Oryza sativa TOC75 (Protein TOC75, chloroplastic)

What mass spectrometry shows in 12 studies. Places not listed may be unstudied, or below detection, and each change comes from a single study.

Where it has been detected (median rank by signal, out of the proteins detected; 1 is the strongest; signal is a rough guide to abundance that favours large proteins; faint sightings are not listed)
seed — #50 of 6000 (1 study)
shoot — #490 of 4300 (1 study)
shoot (Oryza sativa with Rhizoctonia solani) — #510 of 4300 (1 study)
anther — #390 of 1700 (1 study)
leaf — #850 of 6200 (7 studies, 230 to 2200)
leaf (Oryza sativa with Magnaporthe oryzae) — #520 of 2300 (1 study)
seedling — #2000 of 4200 (1 study)

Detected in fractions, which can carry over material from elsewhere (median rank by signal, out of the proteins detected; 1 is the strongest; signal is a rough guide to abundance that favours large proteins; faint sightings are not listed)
mature grain, starch granules — #44 of 1200 (1 study)
chloroplasts, membranes — #110 of 440 (1 study)
shoot, extracellular vesicles (Oryza sativa with Rhizoctonia solani) — #480 of 3300 (1 study)
shoot, extracellular vesicles — #720 of 3900 (1 study)

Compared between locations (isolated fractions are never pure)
seed vs leaf, in Oryza sativa: 22-fold higher (n=3)